Chlorocebus sabaeus NUBP1, Nucleotide binding protein 1

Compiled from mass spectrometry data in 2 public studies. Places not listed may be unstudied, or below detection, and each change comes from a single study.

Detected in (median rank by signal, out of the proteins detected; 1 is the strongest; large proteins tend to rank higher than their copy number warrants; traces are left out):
- COS-7 cells; rank 4200 of 7900 (1 study)
- Vero E6 cells (Chlorocebus sabaeus with Severe acute respiratory syndrome coronavirus 2); rank 3800 of 6100 (1 study)
- Vero E6 cells; rank 3800 of 6100 (1 study)